# EGM_07462 Polyubiquitin-C in Macaca fascicularis

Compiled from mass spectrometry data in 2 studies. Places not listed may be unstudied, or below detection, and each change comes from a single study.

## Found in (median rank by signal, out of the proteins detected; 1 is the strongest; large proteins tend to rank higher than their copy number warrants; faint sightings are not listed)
cerebral cortex	no. 98 of 5300 (1 study)
spinal cord	no. 110 of 5200 (1 study)
liver	no. 510 of 4300 (1 study)